Plasma metabolites of C57BL/6 mice during acute Plasmodium chabaudi infection [1-353 of 707]

C57BL/6 females, the most widely used laboratory mouse strain, were infected with Plasmodium chabaudi, a rodent malaria parasite that replicates in red blood cells. Blood plasma from animals culled across the acute phase of infection is pooled here. The study compares eight inbred strains that suffer malaria of differing severity.

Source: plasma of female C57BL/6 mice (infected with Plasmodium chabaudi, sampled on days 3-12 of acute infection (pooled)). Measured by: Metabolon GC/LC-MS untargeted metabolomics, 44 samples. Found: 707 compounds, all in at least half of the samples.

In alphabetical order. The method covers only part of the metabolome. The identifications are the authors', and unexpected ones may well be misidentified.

1,2,3-Benzenetriol sulfate; 1,5-Anhydroglucitol; 1-Carboxyethylisoleucine; 1-Carboxyethylleucine; 1-Carboxyethylphenylalanine; 1-Carboxyethyltyrosine; 1-Carboxyethylvaline; 1-Methyl-4-imidazoleacetic acid; 1-Methyl-5-imidazoleacetic acid; 1-Methyladenosine; 1-Methylhistamine; 1-Methylhistidine; 1-Methylnicotinamide; 1-Pyrroline-5-carboxylic acid; 1-Ribosylimidazoleacetic acid (tentative); 12,13-DiHOME; 12-HEPE.
12-HETE; 12-HHTrE; 13-HODE or 9-HODE; 14-HDoHE or 17-HDoHE; 16-Hydroxypalmitic acid; 18-Methylnonadecanoic acid; 2'-Deoxycytidine; 2'-Deoxyuridine; 2'-O-Methylcytidine; 2'-O-Methyluridine; 2,3-Dihydroxy-5-methylthio-4-pentenoic acid (tentative); 2,3-Dihydroxyisovaleric acid; 2,6-Dihydroxybenzoic acid; 2,8-Quinolinediol sulfate; 2-(4-Hydroxyphenyl)propionic acid; 2-Aminoadipic acid; 2-Aminoheptanoic acid.
2-Aminooctanoic acid; 2-Aminophenol sulfate; 2-Butenoylglycine; 2-Hydroxy-3-methylvaleric acid; 2-Hydroxyadipic acid; 2-Hydroxybutyric acid or 2-Hydroxyisobutyric acid; 2-Hydroxydecanoic acid; 2-Hydroxyglutaric acid; 2-Hydroxyisocaproic acid; 2-Hydroxyisovaleric acid; 2-Hydroxylauric acid; 2-Hydroxyoctanoic acid; 2-Hydroxypalmitic acid; 2-Hydroxyphenylacetic acid; 2-Hydroxystearic acid; 2-Isopropylmalic acid; 2-Methylbutyrylglycine.
2-Oxindole-3-acetic acid; 2-Oxoadipic acid; 2-Oxoarginine (tentative); 2-Oxoglutaric acid; 2S,3R-Dihydroxybutyric acid; 3,4-Dihydroxybutyric acid; 3-(3-Hydroxyphenyl)propionic acid sulfate; 3-(4-Hydroxyphenyl)lactic acid; 3-Acetylphenol sulfate; 3-Dehydrocholic acid; 3-Hydroxy-2-ethylpropionic acid; 3-Hydroxy-3-methylglutaric acid; 3-Hydroxyadipic acid (tentative); 3-Hydroxybutyric acid; 3-Hydroxydecanoic acid; 3-Hydroxydodecanoic acid; 3-Hydroxyhexanoic acid.
3-Hydroxyhexanoylcarnitine; 3-Hydroxyisobutyric acid; 3-Hydroxyisovaleric acid; 3-Hydroxyoctanoic acid; 3-Hydroxyoleic acid (tentative); 3-Hydroxypropylmercapturic acid; 3-Hydroxypyridine sulfate; 3-Hydroxysebacic acid; 3-Hydroxystearic acid; 3-Hydroxytetradecanoic acid; 3-Methoxytyrosine; 3-Methyl-2-oxobutanoic acid; 3-Methyl-2-oxopentanoic acid; 3-Methyladipic acid; 3-Methylcrotonylglycine; 3-Methylglutaconic acid; 3-Methylhistidine.
3-Phenylpropanoic acid; 3-Phosphoglyceric acid; 3-Ureidoisobutyric acid; 3-Ureidopropionic acid; 4-Acetamidobutanoic acid; 4-Allylphenol sulfate; 4-Ethylcatechol sulfate; 4-Ethylphenol glucuronide; 4-Ethylphenyl sulfate; 4-Guanidinobutanoic acid; 4-Hydroxybenzaldehyde; 4-Hydroxybutyric acid; 4-Hydroxycinnamic acid; 4-Hydroxycinnamic acid sulfate; 4-Hydroxyhippuric acid; 4-Hydroxyphenylacetic acid; 4-Hydroxyphenylacetic acid sulfate.
4-Hydroxyphenylpyruvic acid; 4-Methoxyphenol sulfate; 4-Methyl-2-oxopentanoic acid; 4-Methylcatechol sulfate; 4-Methylhexanoylglycine; 4-Pyridoxic acid; 4-Vinylphenol sulfate; 5'-Methylthioadenosine; 5,6-Dihydrouracil; 5,6-Dihydrouridine; 5-Hydroxyhexanoic acid; 5-Hydroxyindoleacetic acid; 5-Hydroxylysine; 5-Methyl-2'-deoxycytidine; 5-Methylcytidine; 5-Methyluridine; 6-beta-Hydroxylithocholic acid.
6-Hydroxyindole sulfate; 6-Oxopiperidine-2-carboxylic acid; 7-Ketodeoxycholic acid; 7-Methylguanine; 7alpha-Hydroxy-3-oxo-4-cholestenoic acid; 9,10-DiHOME; Adenine; Adenosine; Adipic acid; ADMA or SDMA; ADP-ribose; Alanine; Allantoin; alpha-Ketoglutaramate (tentative); alpha-Tocopherol; AMP; Anserine.
Arabinose; Arabitol or Xylitol; Arabonic acid or Xylonic acid; Arachidonic acid; Arginine; Argininic acid (tentative); Asparagine; Aspartic acid; Azelaic acid; Benzoic acid; beta-Muricholic acid; beta-Sitosterol; Betaine; Bilirubin; Bilirubin (tentative); Biliverdin; Biopterin.
Butyrylglycine; C-Glycosyltryptophan; Caffeic acid sulfate; cAMP; Campesterol; CAR 10:0; CAR 10:1; CAR 12:0; CAR 12:1; CAR 14:0; CAR 14:1 (tentative); CAR 15:0 (tentative); CAR 16:0; CAR 16:0;OH; CAR 16:1 (tentative); CAR 17:0 (tentative); CAR 18:0.
CAR 18:0;DC (tentative); CAR 18:1; CAR 18:1;DC (tentative); CAR 18:1;OH; CAR 18:2 (tentative); CAR 18:3 (tentative); CAR 20:0 (tentative); CAR 20:1 (tentative); CAR 20:2 (tentative); CAR 20:3 (tentative); CAR 20:4; CAR 22:0 (tentative); CAR 22:1 (tentative); CAR 22:6 (tentative); CAR 24:0 (tentative); CAR 24:1 (tentative); CAR 2:0.
CAR 3:0; CAR 3:0;DC; CAR 4:0; CAR 4:0;OH; CAR 5:0; CAR 5:0;DC; CAR 6:0; CAR 6:0;DC; CAR 6:0;OH; CAR 8:0; CAR 8:0;DC; Carboxyethyl-GABA; Carnitine; Carnosine; Carotene diol; Catechol sulfate; Cer 17:1;O2/16:0 (tentative).
Cer 18:0;O2/16:0; Cer 18:1;O2/16:0; Cer 18:1;O2/17:0 (tentative); Cer 18:1;O2/18:0 (tentative); Cer 18:1;O2/24:2 (tentative); Cer 18:2;O2/22:0 (tentative); Cer 38:1;O2 (tentative); Cer 40:2;O2 (tentative); Chenodeoxycholic acid; Cholest-4-en-3-one; Cholesterol; Cholic acid; Choline; Cinnamoylglycine; Citric acid; Citrulline; CMPF (tentative).
Corticosterone; Creatine; Creatinine; Cystathionine; Cysteine; Cysteine-glutathione disulfide; Cystine; Cytidine; Cytosine; Daidzein; Daidzein 7-O-glucuronide; Daidzein sulfate; Deoxycarnitine; Deoxycholic acid; DG 14:0_18:1 or DG 16:0_16:1 (tentative); DG 16:0_18:1 (tentative); DG 16:0_18:2 (tentative).
DG 16:0_18:3 (tentative); DG 16:0_20:4 (tentative); DG 16:1_18:2 (tentative); DG 16:1_18:2 or DG 16:0_18:3 (tentative); DG 16:1_20:4 (tentative); DG 18:0/20:4 (tentative); DG 18:0_18:2 (tentative); DG 18:1_18:1 (tentative); DG 18:1_18:2; DG 18:1_20:4 (tentative); DG 18:2_18:2 (tentative); DG 18:2_18:3 (tentative); DG 18:2_20:4 (tentative); DG 18:2_22:6 (tentative); DHA; Dihydrobiopterin; Dihydrocaffeic acid sulfate.
Dihydroferulic acid sulfate; Dihydroorotic acid; Dihydrothymine; Dimethyl sulfone; Dimethylglycine; Docosanedioic acid; Dodecanedioic acid; Ectoine; Eicosanedioic acid; EPA; Equol glucuronide; Equol sulfate; Ergothioneine; Erythritol; Erythronic acid (tentative); Ethylmalonic acid; FA 10:0.
FA 10:1 (tentative); FA 11:1; FA 12:0; FA 12:1; FA 12:2 (tentative); FA 14:1; FA 14:2 (tentative); FA 16:1;DC (tentative); FA 16:2; FA 17:0; FA 17:1; FA 18:3; FA 19:0; FA 19:1; FA 20:0; FA 20:1; FA 20:2.
FA 20:3; FA 22:1; FA 22:2; FA 22:3; FA 22:3 (tentative); FA 22:4; FA 22:5; FA 24:6; FA 6:0; FA 7:1;DC (tentative); FA 8:0; FAD; Ferulic acid; Ferulic acid 4-sulfate; Formiminoglutamic acid; Fructose; Fumaric acid.
Galactonic acid; gamma-Glutamyl-epsilon-lysine; gamma-Glutamylalanine; gamma-Glutamylcitrulline (tentative); gamma-Glutamylglutamic acid; gamma-Glutamylglutamine; gamma-Glutamylglycine; gamma-Glutamylhistidine; gamma-Glutamylisoleucine (tentative); gamma-Glutamylleucine; gamma-Glutamyllysine; gamma-Glutamylmethionine; gamma-Glutamylphenylalanine; gamma-Glutamylthreonine; gamma-Glutamyltryptophan; gamma-Glutamyltyrosine; gamma-Glutamylvaline.
gamma-Tocopherol or beta-Tocopherol; Genistein; Genistein glucuronide (tentative); Genistein sulfate (tentative); Gentisic acid; Gluconic acid; Glucose; Glucuronic acid; Glutamic acid; Glutamine; Glutaric acid; Glutathione disulfide; Glyceric acid; Glycerol; Glycerol 3-phosphate; Glycerophosphocholine; Glycerophosphoethanolamine.
Glycerophosphoglycerol; Glycine; Glycitein sulfate; Glycolic acid; Guaiacol sulfate; Guanidoacetic acid; Guanosine; Gulonic acid (tentative); Heme; Hercynine (tentative); Hexadecanedioic acid; Hexanoylglycine; HexCer 18:1;O2/16:0.

Several taurine-conjugated bile acids are detected, including taurocholic, tauromuricholic and tauroursodeoxycholic acid, as are microbial aromatic metabolites such as hippuric acid and 4-ethylphenyl sulfate. Heme and itaconic acid are also present, in line with hemolysis and an innate immune response during infection. Because days across the acute phase are pooled, the list mixes early and peak disease.